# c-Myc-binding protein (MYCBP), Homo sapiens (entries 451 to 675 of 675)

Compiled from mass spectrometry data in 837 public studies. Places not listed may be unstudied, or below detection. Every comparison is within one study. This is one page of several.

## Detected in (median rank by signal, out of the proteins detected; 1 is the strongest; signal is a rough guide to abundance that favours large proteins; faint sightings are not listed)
SNU-C5 cells (Homo sapiens with Escherichia coli)  rank 3500 of 9100 (1 study)
placental villi (Homo sapiens with Zika virus)  rank 2100 of 3200 (1 study)
placental villi  rank 2100 of 3200 (1 study)
SCC61 cells  rank 2100 of 3300 (1 study)
SNU-C5 cells  rank 3300 of 8000 (1 study)
left ventricle  rank 2700 of 5600 (4 studies, 2500 to 3200)
ovarian clear cell carcinoma cells  rank 2900 of 6100 (1 study)
SiHa cells (Homo sapiens with Human papillomavirus type 16)  rank 2300 of 3900 (1 study)
bone marrow mesenchymal progenitor cells  rank 2200 of 3500 (1 study)
N/TERT-1 keratinocytes  rank 3100 of 6900 (1 study)
cancer-associated fibroblasts  rank 3000 of 6400 (1 study)
skull  rank 2700 of 5100 (1 study)
tonsil  rank 2600 of 5000 (1 study)
MCF7-TR cells  rank 2100 of 3100 (1 study)
pancreatic tumor epithelium  rank 2100 of 3200 (1 study)
WaGa cells (Homo sapiens with Merkel cell polyomavirus)  rank 2400 of 4200 (1 study)
MDA-MB-231-LM2 cells  rank 2800 of 5600 (1 study)
teratoma  rank 2200 of 3400 (1 study)
hepatic stellate cells  rank 3000 of 6400 (1 study)
ovarian tumor  rank 3200 of 7300 (3 studies, 2500 to 3400)
HFFF-TERT fibroblasts (Homo sapiens with Vaccinia virus)  rank 3200 of 6900 (2 studies, 2500 to 3800)
JSQ-3 cells  rank 2200 of 3300 (1 study)
HFFF-TERT fibroblasts  rank 3200 of 6900 (2 studies, 2500 to 3900)
RERF-LC-KJ cells  rank 2200 of 3300 (1 study)
HSMM-C3 cells  rank 2500 of 4100 (1 study)
OE33 cells  rank 2600 of 4600 (2 studies, 1800 to 3400)
right atrium  rank 2800 of 5300 (1 study)
cerebral organoids  rank 3000 of 6100 (4 studies, 2300 to 3600)
colorectal cancer organoids  rank 3100 of 6300 (2 studies, 2800 to 3500)
craniopharyngioma  rank 2400 of 3600 (1 study)
SeAx cells  rank 2300 of 3500 (1 study)
myoblasts (Homo sapiens with Zika virus)  rank 2300 of 3300 (1 study)
Huh7 cells (Homo sapiens with SARS coronavirus)  rank 3200 of 6500 (1 study)
myoblasts  rank 2300 of 3400 (1 study)
hepatocyte spheroids  rank 2400 of 3700 (1 study)
liver  rank 2900 of 5200 (10 studies, middle half 2600 to 3100)
MRC-5 cells  rank 2400 of 3500 (1 study)
NCI-H929 cells  rank 3700 of 8500 (1 study)
A673 cells  rank 3200 of 6300 (1 study)
MFM223 and MDA-MB-231 cells  rank 3400 of 6900 (1 study)
stem cell-derived cerebral organoids  rank 3100 of 5600 (1 study)
intestinal epithelial cell monolayers  rank 3000 of 5500 (1 study)
iPSC-derived macrophages  rank 3500 of 7200 (2 studies, 3400 to 3600)
kidney tubulointerstitium  rank 3400 of 6800 (1 study)
femoral artery  rank 2500 of 3600 (1 study)
induced neurons  rank 3600 of 7600 (3 studies, 3100 to 4300)
SK-N-BE(2) cells (Homo sapiens with Human alphaherpesvirus 3)  rank 3100 of 5600 (1 study)
SU.86.86 cells  rank 3700 of 7900 (1 study)
HaCaT cells (Homo sapiens with Human alphaherpesvirus 1)  rank 3200 of 5800 (1 study)
fibroblasts (Homo sapiens with Human betaherpesvirus 5)  rank 3500 of 6900 (1 study)
A549 cells (Homo sapiens with Human adenovirus C serotype 5)  rank 3200 of 5600 (1 study)
iPSC-derived astrocytes  rank 3100 of 5200 (1 study)
KBM-7 cells  rank 3700 of 7500 (1 study)
iPSC-derived retinal pigment epithelium  rank 3700 of 7600 (1 study)
interventricular septum  rank 3200 of 5400 (1 study)
hepatocytes  rank 3100 of 5100 (1 study)
prostate cancer organoids  rank 3700 of 7100 (1 study)
liver spheroids  rank 3400 of 5900 (1 study)
BT40 cells  rank 3000 of 4600 (1 study)
HFFF2 cells  rank 3600 of 6700 (1 study)
heart  rank 3000 of 4400 (1 study)
pancreatic tumor  rank 3900 of 7600 (1 study)
synovial membrane  rank 3800 of 7000 (1 study)
HFF-1 cells (Homo sapiens with Human betaherpesvirus 5)  rank 3200 of 5100 (1 study)
left atrium  rank 3300 of 5300 (1 study)
pancreatic stroma  rank 3400 of 5300 (1 study)
placenta barrier model  rank 3900 of 7000 (1 study)
carotid atherosclerotic plaque  rank 3100 of 4400 (1 study)
breast  rank 3800 of 6600 (2 studies, 3600 to 4000)
HFFF-TERT fibroblasts (Homo sapiens with Human betaherpesvirus 5)  rank 3900 of 7000 (2 studies, 3800 to 4000)
lung tumor  rank 3300 of 5000 (2 studies, 2100 to 4500)
trophectoderm-like cells  rank 4300 of 8600 (1 study)
ERα-CALUX cells  rank 3200 of 4700 (1 study)
iPSC-derived neural cells  rank 4300 of 8300 (1 study)
Ewing sarcoma cells  rank 4100 of 7300 (1 study)
foreskin fibroblasts  rank 4100 of 7200 (1 study)
embryoid bodies  rank 4100 of 7200 (1 study)
HFFF2 cells (Homo sapiens with Human betaherpesvirus 5)  rank 4000 of 6800 (1 study)
pancreatic neuroendocrine neoplasm  rank 4100 of 7000 (1 study)
medulloblastoma  rank 4300 of 7700 (2 studies, 3700 to 4900)
fibroblasts (Homo sapiens with human cytomegalovirus)  rank 4000 of 6600 (1 study)
HFFF-TERT fibroblasts (Homo sapiens with human cytomegalovirus)  rank 3800 of 5800 (1 study)
metastatic pancreatic ductal adenocarcinoma tumor  rank 4300 of 7000 (1 study)
iPSC-derived midbrain progenitor cells  rank 4200 of 6700 (1 study)
induced hepatocytes  rank 4000 of 5900 (1 study)
differentiated neural progenitor cells  rank 4100 of 5900 (1 study)
iPSC-derived neurons  rank 4400 of 6600 (3 studies, 1600 to 4600)
medulloblastoma tumor  rank 5000 of 8300 (1 study)
liver metastasis  rank 4600 of 7000 (1 study)
fibroblasts (Homo sapiens with Murine respirovirus)  rank 4800 of 7300 (1 study)
iPSC-derived neuronal cells  rank 5200 of 7600 (1 study)
BLM cells  rank 5300 of 7700 (1 study)

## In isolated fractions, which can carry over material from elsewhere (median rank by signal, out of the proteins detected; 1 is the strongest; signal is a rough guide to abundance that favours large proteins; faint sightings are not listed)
MDS-L cells, nucleus  rank 520 of 2400 (1 study)
THP-1 cells, culture medium  rank 570 of 2000 (1 study)
MDA-MB-231 cells, membranes  rank 860 of 4300 (1 study)
NB-EBC1 cells, plasma membrane  rank 1000 of 5000 (1 study)
P493-6 cells, membranes  rank 770 of 2700 (1 study)
MDA-MB-231 cells, cytosol  rank 970 of 4200 (1 study)
naive pluripotent stem cells, chromatin  rank 1200 of 5600 (1 study)
SW480 cells, culture medium  rank 1100 of 5100 (1 study)
BLaER1 cells, chromatin  rank 1100 of 4800 (1 study)
neuroblastoma xenograft, plasma membrane  rank 1100 of 4400 (1 study)
HEK293 cells, soluble fraction  rank 1100 of 4300 (1 study)
LS1034 cells, culture medium  rank 1300 of 5700 (1 study)
HEK293 cells, cytosol  rank 1000 of 3500 (1 study)

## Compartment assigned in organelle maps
cytosol, including cytoskeleton  HCC827 cells, NCI-H322 cells, U251 cells
nucleus  U2OS cells, HEK293 cells

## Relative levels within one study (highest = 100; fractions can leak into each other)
RKO cells 100, HT-29 cells 56, induced pluripotent stem cells 43
ME-1 cells 100, THP-1 cells 96, OCI-AML5 cells 95, PLB-985 cells 93, down to ML-2 cells 38
2102Ep cells 100, embryonic stem cells 35
HEK293T cells 100, HCT116 cells 92, U2OS cells 52, RPE1 cells 50
Huh7 cells 100, PH5CH hepatocytes 98, HuH-1 cells 90, HuH-6 cells 88, down to SNU-387 cells 44
AsPC-1 cells 100, Panc 10.05 cells 88, SW1990 cells 72, HPAC cells 66, down to MIA PaCa-2 cells 36
Huh7 cells 100, PH5CH cells 97, HuH-1 cells 90, Huh-6 cells 87, down to SNU-387 cells 43
fractions of MDA-MB-231 cells: large extracellular vesicles 100, blebbisomes 49, motile vesicles 38, small extracellular vesicles 34

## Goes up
vemurafenib (24 h) vs untreated [human A375 melanoma cells]: 1.5× (n=3)
3D culture vs 2D adherent culture, control shGFP cells [human A673 Ewing sarcoma cells]: 1.4× (n=3)
doxycycline-induced EWSR1-FLI1 knockdown vs untreated [human A673 Ewing sarcoma cells with doxycycline-inducible EWSR1-FLI1 shRNA]: 1.7× (n=3)
Crohn's disease affected area vs control [ascending colon biopsies from pediatric patients]: 1.9× (n=32)
EBV infection (4 days) vs uninfected [primary B cells isolated from human peripheral blood and cultured]: 1.5× (n=3)
EBV infection (7 days) vs uninfected [primary B cells isolated from human peripheral blood and cultured]: 1.4× (n=3)
24 h after induction vs uninduced, both DMSO vehicle [chromatin fraction of human BLaER1 cells]: 1.6× (n=3)
Alzheimer's disease (Braak 4-6) vs non-demented controls (Braak 0-3) [frontal cortex tissue homogenates from human donors]: 1.6× (n=30)
LYN knockout vs wild type [secreted proteins in serum-free conditioned medium of human HS-5 bone marrow stromal cells]: quantified only in LYN KO (n=3)
25 µM mitragynine (24 h) vs DMSO vehicle [human HT-29 colorectal adenocarcinoma cells]: 1.5× (n=5)
hydrogen peroxide (2 h, lysed 24 h later) vs untreated [proliferative early-passage human IMR90 lung fibroblasts]: 1.8× (n=3)
day 1 vs day 0 of neuronal differentiation [H9 human embryonic stem cells differentiating into induced neurons by NGN2 induction]: 4.2× (n=2)
day 2 vs day 0 of neuronal differentiation [H9 human embryonic stem cells differentiating into induced neurons by NGN2 induction]: 4.3× (n=2)
day 4 vs day 0 of neuronal differentiation [H9 human embryonic stem cells differentiating into induced neurons by NGN2 induction]: 4.9× (n=2)
day 6 vs day 0 of neuronal differentiation [H9 human embryonic stem cells differentiating into induced neurons by NGN2 induction]: 6.8× (n=2)
day 12 vs day 0 of neuronal differentiation [H9 human embryonic stem cells differentiating into induced neurons by NGN2 induction]: 3.6× (n=2)
JC polyomavirus infection (day 14) vs mock infection [small extracellular vesicles from the supernatant of human iPSC-derived astrocytes]: 1.6× (n=4)
JC polyomavirus infection (day 21) vs mock infection [small extracellular vesicles from the supernatant of human iPSC-derived astrocytes]: 2.2× (n=4)
JC polyomavirus infection (day 28) vs mock infection [small extracellular vesicles from the supernatant of human iPSC-derived astrocytes]: 2.3× (n=4)
basal-out suspension culture vs Matrigel culture, both in differentiation medium for 6 days [human jejunal enteroids derived from adult stem cells]: 2.4× (n=4)
apical-out suspension culture vs Matrigel culture, both in differentiation medium for 6 days [human jejunal enteroids derived from adult stem cells]: 1.6× (n=4)
palbociclib (7 days) vs DMSO [serum-free culture medium of human MDA-MB-231 breast cancer cells]: 1.4× (n=3)
M1 polarization (LPS + IFN-gamma) vs M2 polarization (IL-4 + IL-13) [in vitro polarized macrophages derived from blood monocytes of healthy donors]: 1.5× (n=3)
IGF1 supplementation vs none, day 3 of differentiation [primary human myotubes differentiated in culture from skeletal muscle myoblasts in serum-free medium]: 2.5× (n=4)
IGF1 supplementation vs none, day 10 of differentiation [primary human myotubes differentiated in culture from skeletal muscle myoblasts in serum-free medium]: 1.6× (n=4)
5 uM brequinar (7 days) vs DMSO [human PaTu-8902 pancreatic cancer cells]: 1.4× (n=3)
signet ring carcinoma cells vs non-cancerous epithelial cells [laser-microdissected cells from formalin-fixed prostate tissue of a patient with signet ring cell carcinoma]: 3.6× (n=3)
10 µM TBBPS vs DMSO (4 days) [in vitro differentiated human SGBS adipocytes]: 1.6× (n=4)
10 µM TCBPS vs DMSO (4 days) [in vitro differentiated human SGBS adipocytes]: 1.9× (n=4)
VZV infection (48 h) vs uninfected [human SK-N-BE2 neuroblastoma cells]: 1.5× (n=12)
VZV infection (22 h) vs uninfected [human SK-N-BE2 neuroblastoma cells]: 1.8× (n=4)
VZV infection (30 h) vs uninfected [human SK-N-BE2 neuroblastoma cells]: 1.8× (n=4)
4 days vs 0 min of differentiation [human pluripotent stem cells differentiating into cerebral organoids]: 1.4× (n=4)

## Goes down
2-cell embryo vs germinal vesicle oocyte [human oocytes and preimplantation embryos from clinically discarded material]: 2.3× (n=2)
NS1 G184R vs NS1 G184 virus (dsRNA-binding mutant, F103/M106 background) [human A549 cells]: 1.8× (n=6)
influenza A virus infection (18 h) vs mock [human A549 cells]: 1.6× (n=3)
TGS1 knockdown vs control shRNA [human acute myeloid leukaemia cells]: 2× (n=3)
day 70 vs day 0 of differentiation [human cerebral organoids derived from stem cells]: 1.8× (n=4)
day 120 vs day 0 of differentiation [human cerebral organoids derived from stem cells]: 1.9× (n=4)
1% O2 vs 20% O2 for 7 days [primary human coronary artery endothelial cells cultured for 7 days]: 1.8× (n=5)
cortical organoids (IDMA medium) vs undifferentiated iPSCs [10-week cortical organoids differentiated from human induced pluripotent stem cells vs human induced pluripotent stem cells (UCLiOO017-A-1 line)]: 19× (n=3)
STIL vs FOXJ1-negative epithelium [laser-microdissected epithelial cells from human fallopian tube lesions and high-grade serous carcinoma]: 1.7× (n=8)
MG132 vs DMSO in complete medium [human HEK293T cells]: 1.7× (n=4)
simvastatin (25 µM, 48 h) vs vehicle control [human HepG2 cells]: 2.1× (n=3, technical repeats)
miR-940 overexpression vs control pre-miR transfection [human HT-1080 fibrosarcoma cells]: 2.2× (n=4)
replicative senescent vs proliferative, both ATP-supplemented [NP-40-soluble fraction of human IMR90 lung fibroblasts]: 1.6× (n=4)
serum starvation (0.01% FBS, 1 day) vs complete medium [proliferative early-passage human IMR90 lung fibroblasts]: 1.8× (n=3)
Ngn2-induced neurons (18 days) vs hiPSCs [human hiPSC-derived Ngn2-induced neurons vs human hiPSCs]: 4.6× (n=2)
FAM134A/C double knockout vs wild type [day-12 induced neurons derived from human H9 embryonic stem cells]: 1.4× (n=3)
FAM134A/B/C triple knockout vs wild type [day-12 induced neurons derived from human H9 embryonic stem cells]: 1.5× (n=3)
FAM134A/B/C and TEX264 quadruple knockout vs wild type [day-12 induced neurons derived from human H9 embryonic stem cells]: 1.4× (n=3)
FAM134A/B/C, TEX264 and CCPG1 quintuple knockout vs wild type [day-12 induced neurons derived from human H9 embryonic stem cells]: 1.7× (n=3)
ATG12 knockout vs wild type [day-12 induced neurons derived from human H9 embryonic stem cells]: 2.6× (n=3)
day 7 of neuronal induction vs undifferentiated iPSCs [human iPSC-derived cells carrying doxycycline-inducible NGN2, cultured feeder-free]: 2.7× (n=3)
day 14 of neuronal induction vs undifferentiated iPSCs [human iPSC-derived cells carrying doxycycline-inducible NGN2, cultured feeder-free]: 5.6× (n=3)
day 10 of neuronal differentiation vs undifferentiated iPSCs [human KOLF2.1J iPSCs differentiated into neurons in culture]: 1.6× (n=5)
day 14 of neuronal differentiation vs undifferentiated iPSCs [human KOLF2.1J iPSCs differentiated into neurons in culture]: 3.2× (n=5)
day 21 of neuronal differentiation vs undifferentiated iPSCs [human KOLF2.1J iPSCs differentiated into neurons in culture]: 4.7× (n=5)
day 28 of neuronal differentiation vs undifferentiated iPSCs [human KOLF2.1J iPSCs differentiated into neurons in culture]: quantified only in day 0 (n=5)
day 9 of differentiation vs day 0 iPSCs [human Ff-I01 iPSCs differentiated into hepatocyte-like cells in 2D culture]: 1.4× (n=3)
day 11 of differentiation vs day 0 iPSCs [human Ff-I01 iPSCs differentiated into hepatocyte-like cells in 2D culture]: 1.7× (n=3)
day 13 of differentiation vs day 0 iPSCs [human Ff-I01 iPSCs differentiated into hepatocyte-like cells in 2D culture]: 1.5× (n=3)
day 17 of differentiation vs day 0 iPSCs [human Ff-I01 iPSCs differentiated into hepatocyte-like cells in 2D culture]: 1.4× (n=2)
day 21 of differentiation vs day 0 iPSCs [human Ff-I01 iPSCs differentiated into hepatocyte-like cells in 2D culture]: 1.8× (n=3)
ATP6V1E1 knockdown vs non-targeting control [lysosomes isolated by Lyso-IP from human K562 CRISPRi cells (total lysosomal extract)]: 1.4× (n=3)
LIN28A overexpression vs empty vector [human K562 cells stably transduced with a lentiviral vector]: 1.7× (n=3)
day 15 of differentiation vs day 0, wild type [human LUHMES cells differentiated towards neurons in culture]: 2.5× (n=3)
long-term estrogen-deprived (LTED) vs parental, both serum-starved and unstimulated [human MCF7 breast cancer cells]: 1.6× (n=3)
long-term estrogen-deprived (LTED) cells in their own estrogen-free medium vs parental cells in normal medium [human MCF7 breast cancer cells]: 1.8× (n=3)
cisplatin-resistant vs cisplatin-sensitive [human MDA-MB-231 triple-negative breast cancer cells]: 1.7× (n=3)
palbociclib (7 days) vs DMSO, in serum-containing medium [human MDA-MB-231 breast cancer cells]: 1.3× (n=2)
100 nM IMP1088 for 18 h vs DMSO [membrane proteins enriched by Triton X-114 phase separation from human P493-6 cells]: 2.9× (n=4)
acinar cell carcinoma vs normal [formalin-fixed paraffin-embedded pancreas tissue from people]: 1.7× (n=9)
pancreatoblastoma vs normal [formalin-fixed paraffin-embedded pancreas tissue from people]: 1.6× (n=9)
SHP099 vs DMSO [conditioned medium of human pancreatic stellate cells]: 2.1× (n=3)
olaparib plus abiraterone vs olaparib alone (24 h) [patient-derived organoids from metastatic prostate cancer (line B110L)]: 1.6× (n=2)
day 3 vs day 0 of neuronal induction, 2D culture [human ReNcell neural stem cells differentiated into neurons]: 1.6× (n=2)
day 8 vs day 0 of neuronal induction, 2D culture [human ReNcell neural stem cells differentiated into neurons]: 2.1× (n=2)
day 18 vs day 0 of neuronal induction, 2D culture [human ReNcell neural stem cells differentiated into neurons]: 2.2× (n=2)
day 3 vs day 0 of neuronal induction, 3D culture [human ReNcell neural stem cells differentiated into neurons]: 1.9× (n=2); this study has 2 more such comparisons
FLCN knockout vs FLCN wild-type [human RPTEC/TERT1 renal proximal tubular epithelial cells]: 2.2× (n=3)
Semliki Forest virus infection vs mock [human THP-1 cells]: 1.5× (n=4)

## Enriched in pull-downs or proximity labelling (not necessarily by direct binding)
IL-23alpha co-IP vs empty vector, both UV-irradiated [co-immunoprecipitates from transfected human cells]: 3.5× (n=3)
Sid bait pull-down vs resin without bait, untreated cells [Sid-bait resin pull-downs from human cultured cells]: 13× (n=3)
Sid bait pull-down vs resin without bait, monensin-treated cells [Sid-bait resin pull-downs from human cultured cells]: 7.7× (n=3)
RBM42-APEX2 pull-down vs parental control without APEX2, both etoposide-treated [streptavidin pull-downs of biotinylated nuclear proteins from human HCT116 cells]: quantified only in RBM42-APEX2 etoposide (n=3)
FLAG-POLR3B wild type pull-down vs empty FLAG vector, both with riluzole [anti-FLAG pull-downs from human HEK293 cells transfected with FLAG-tagged constructs]: 2.1× (n=3)
FLAG-POLR3B R103H pull-down vs empty FLAG vector, both with riluzole [anti-FLAG pull-downs from human HEK293 cells transfected with FLAG-tagged constructs]: 3.7× (n=3)
TurboID-RNF10 (24 h) pull-down vs TurboID-eGFP (6 h induction) pull-down [streptavidin pull-downs of biotinylated proteins from human HEK293 Flp-In cells expressing TurboID-RNF10 vs streptavidin pull-downs of biotinylated proteins from human HEK293 Flp-In cells expressing TurboID-eGFP]: 3.7× (n=3)
FLAG-TTC30A pull-down vs untagged Cas9 control pull-down [anti-FLAG pull-downs from human HEK293T cells]: 2.6× (n=6)
FLAG-TTC30A pull-down vs untagged control [anti-FLAG pull-downs from human HEK293T cells, serum starved for 16 h]: 2.6× (n=6)
MBD3-3xFLAG pull-down vs untagged control pull-down [anti-FLAG pull-downs from nuclear extract of human induced pluripotent stem cells]: quantified only in MBD3-FLAG (n=3)
poly(I:C) vs poly(C) [nucleic acid affinity pull-downs from lysates of human THP-1 cells]: 8.8× (n=4)
G3BP1-APEX vs NES-APEX pull-down, both with QUMA-1 and arsenate stress [streptavidin pull-downs of APEX-biotinylated proteins from tetracycline-induced human U2OS cells under sodium arsenate stress]: 2.9× (n=4)

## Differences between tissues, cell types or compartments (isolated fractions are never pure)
embryonal carcinoma cells vs foreskin fibroblasts [Homo sapiens]: quantified only in EC cells (n=3)
nucleus vs cytoplasm in mock-infected cells [Homo sapiens cultured cells]: 1.6× lower (n=4)
cultured fibroblasts vs cultured keratinocytes [Homo sapiens]: 2.7× lower (n=5)
FOXJ1-positive vs FOXJ1-negative epithelium [laser-microdissected epithelial cells from human fallopian tube lesions and high-grade serous carcinoma]: 2.2× higher (n=25)
HepG2 cells vs PH5CH hepatocytes [Homo sapiens]: 1.7× lower (n=3)
low-density vs normal-density neutrophils, both from G-CSF-treated donors [Homo sapiens]: 3.2× higher (n=6)
low-density vs normal-density neutrophils, both after surgery [Homo sapiens]: 3.6× higher (n=4)
nucleus vs cytosol [human neural stem cells]: 1.9× lower (n=4)
hSYN1::dTomato+ neurons vs SOX2::EGFP+ progenitors at day 40 [Homo sapiens]: 1.7× lower (n=3)
hSYN1::dTomato+ neurons vs SOX2::EGFP+ progenitors at day 60 [Homo sapiens]: 1.5× lower (n=3)
hSYN1::dTomato+ neurons vs SOX2::EGFP+ progenitors at day 90 [Homo sapiens]: 1.6× lower (n=3)
islets vs exocrine tissue, non-pregnant [Homo sapiens]: 1.8× lower (n=6)
PC3 vs 22RV1 cells, both vehicle controls in full medium [Homo sapiens]: 3.3× lower (n=2)
RKO cells vs iPSCs [Homo sapiens]: 2.2× higher (n=3)
SCC-25 cells vs HSC-6 cells [Homo sapiens]: 1.5× lower (n=3)

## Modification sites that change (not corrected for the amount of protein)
K75 acetylation (Q99417): HDAC3 knockout with catalytically inactive HDAC3 vs wild type [human HAP1 cells]: 1.5× lower (n=3)